TNF receptor complex from RNF31-knockout versus control human melanoma cells

RNF31 encodes HOIP, the catalytic subunit of the linear ubiquitin chain assembly complex (LUBAC). LUBAC attaches M1-linked ubiquitin chains within the TNFR1 complex, and these chains recruit NF-kappaB signalling and pro-survival factors. Human melanoma cells with a CRISPR knockout of RNF31, or with a control guide, were stimulated with biotinylated TNF, and receptor complexes were captured on streptavidin beads.

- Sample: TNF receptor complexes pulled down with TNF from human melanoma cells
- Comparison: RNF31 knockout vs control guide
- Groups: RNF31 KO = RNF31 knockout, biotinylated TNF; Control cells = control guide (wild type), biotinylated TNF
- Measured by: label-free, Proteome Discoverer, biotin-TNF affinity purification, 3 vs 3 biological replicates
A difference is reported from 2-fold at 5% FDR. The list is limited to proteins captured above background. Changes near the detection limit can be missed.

Of 3566 proteins tested, none was higher and 14 lower in “RNF31 KO” than in “Control cells”.

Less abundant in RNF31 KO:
gene name	protein id	description	factor
TANK	Q92844	TRAF family member-associated NF-kappa-B activator	72x
OPTN	Q96CV9	Optineurin	23x
SPATA2	Q9UM82	Spermatogenesis-associated protein 2	9.8x
IKBKE	Q14164	Inhibitor of nuclear factor kappa-B kinase subunit epsilon	9.8x
CYLD	Q9NQC7	Ubiquitin carboxyl-terminal hydrolase CYLD	6.8x
UBB	P0CG47	Polyubiquitin-B	6.6x
RNF31	Q96EP0	E3 ubiquitin-protein ligase RNF31	5.6x
TBK1	Q9UHD2	Serine/threonine-protein kinase TBK1	5.4x
TNFAIP3	P21580	Tumor necrosis factor alpha-induced protein 3	5.3x
AZI2	Q9H6S1	5-azacytidine-induced protein 2	5.1x
MIB2	Q96AX9	E3 ubiquitin-protein ligase MIB2	4.9x
CHUK	O15111	Inhibitor of nuclear factor kappa-B kinase subunit alpha	4.8x
TNIP1	Q15025	TNFAIP3-interacting protein 1	4.3x
CALCOCO2	Q13137	Calcium-binding and coiled-coil domain-containing protein 2	3.3x

Loss of HOIP reduces recruitment of proteins that read or act on linear ubiquitin: the TBK1/IKBKE kinases with their adaptors TANK, AZI2 and optineurin, the CYLD–SPATA2 deubiquitinase, and TNFAIP3 with TNIP1. This fits LUBAC acting upstream of non-canonical IKK recruitment. The knockout cells are a polyclonal CRISPR pool.